## 40S ribosomal protein S15 (A0A0K8RNR6), Ixodes ricinus

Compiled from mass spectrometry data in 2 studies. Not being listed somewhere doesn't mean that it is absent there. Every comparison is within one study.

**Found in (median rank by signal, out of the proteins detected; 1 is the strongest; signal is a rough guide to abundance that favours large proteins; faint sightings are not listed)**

midgut | no. 450 of 940 (2 studies, 430 to 460)

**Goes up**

midgut of Ixodes ricinus nymphs | two days of feeding vs unfed | 4.3-fold (n=3)
midgut of adult female Ixodes ricinus ticks | 1 day of feeding vs unfed | 2-fold (n=3)
midgut of adult female Ixodes ricinus ticks | 3 days of feeding vs unfed | 3.1-fold (n=3)
midgut of adult female Ixodes ricinus ticks | 5 days of feeding vs unfed | 2-fold (n=3)
midgut of adult female Ixodes ricinus ticks | 4 days after detachment vs unfed | 1.8-fold (n=3); this study has 2 more such comparisons